## Gzmc (Granzyme C) in Mus musculus

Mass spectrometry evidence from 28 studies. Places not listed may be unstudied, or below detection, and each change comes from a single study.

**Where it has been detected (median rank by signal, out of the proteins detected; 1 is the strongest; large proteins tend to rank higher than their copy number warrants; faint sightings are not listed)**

• back skin dermis; rank 170 of 1900 (1 study)
• mast cells; rank 610 of 6600 (1 study)
• cytotoxic T cells; rank 970 of 6600 (5 studies, 470 to 1100)
• T cells; rank 1100 of 7400 (1 study)
• Th2 cells; rank 1500 of 7200 (2 studies, 680 to 2300)
• CD8+ T cells; rank 1600 of 6600 (9 studies, middle half 240 to 1800)
• γδT17 cells; rank 1500 of 6100 (1 study)
• ear dermis; rank 1100 of 2000 (1 study)
• activated T cells; rank 1200 of 2300 (1 study)
• induced regulatory T cells; rank 2000 of 3800 (1 study)
• T-cell blasts; rank 2400 of 4100 (1 study)
• CD4+ T cells; rank 3300 of 6600 (2 studies, 1700 to 5000)
• Ba/F3 cells; rank 3200 of 4900 (1 study)
• lymph node T cells; rank 4000 of 7000 (1 study)

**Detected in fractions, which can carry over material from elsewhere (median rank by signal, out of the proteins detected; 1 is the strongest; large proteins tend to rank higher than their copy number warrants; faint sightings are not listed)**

• placenta, extracellular vesicles; rank 46 of 1200 (1 study)
• T-cell blasts, exosomes; rank 310 of 3100 (1 study)

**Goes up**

• CD3/CD28 activation for 24 h vs non-stimulated, empty vector, in primary CD4+ T cells from mice transduced with an empty vector: 4× (n=4)
• CD3/CD28 activation for 48 h vs non-stimulated, empty vector, in primary CD4+ T cells from mice transduced with an empty vector: 23× (n=4)
• Dot1l knockout vs wild type, in mouse CD8 T cells activated and expanded in culture for 8 days: 8.4× (n=4)
• SGC-0946 vs DMSO, in mouse CD8 T cells activated and expanded in culture for 8 days: 10× (n=4)
• Usp30 knockout vs wild type, both restimulated with anti-CD3 for 4.5 h, in in vitro activated cytotoxic T lymphocytes from mouse, maintained in IL-2: 1.9× (n=4)
• Usp30 knockout vs wild type, both restimulated with anti-CD3 for 4.5 h plus cycloheximide, in in vitro activated cytotoxic T lymphocytes from mouse, maintained in IL-2: 1.9× (n=4)
• CKAP4 knockout vs wild type, both in hypoxia, in murine T cells: 2.8× (n=4)

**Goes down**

• CpG ODN 1668 vs vehicle control, in CD8+ T cells from mouse spleen expanded ex vivo: 5.8× (n=5)
• Tmed10 knockout vs non-targeting control sgRNA, in anti-CD3-activated CD8 T cells from spleens of OT-I/Cas9 mice, expanded in culture: 2.2× (n=6)

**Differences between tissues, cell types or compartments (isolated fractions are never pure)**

• TIS vs parental cell lysate, in Mus musculus T-cell blasts: 1.8× higher (n=3)
• exosomes vs parental cell lysate, in Mus musculus T-cell blasts: 54× higher (n=3)
• TIS vs parental cell lysate, in Mus musculus T-cell blasts: 7.6× higher (n=3)
• exosomes vs parental cell lysate, in Mus musculus T-cell blasts: 6× higher (n=3)
• CD8+ vs CD4+ T-cell blast lysate, in Mus musculus T-cell blasts: 2.2× lower (n=3)